Plasmodium falciparum PF3D7_0621100 (Uncharacterized protein)

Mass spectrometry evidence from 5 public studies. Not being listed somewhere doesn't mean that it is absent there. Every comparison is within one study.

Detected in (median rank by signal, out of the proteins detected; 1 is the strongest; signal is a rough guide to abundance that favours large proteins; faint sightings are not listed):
stage V gametocytes	#370 of 2300 (1 study)
cultured cells	#1400 of 3900 (2 studies, 640 to 2300)
cultured cells (Plasmodium falciparum with Homo sapiens)	#1400 of 2600 (1 study)
gametocytes	#2000 of 4300 (1 study)
asexual blood stage (Plasmodium falciparum with Homo sapiens)	#2900 of 5900 (1 study)

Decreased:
Plasmodium falciparum parasites in cultured human red blood cells, whole cell lysate; GID2 knockout vs wild type: 1.5-fold (n=5)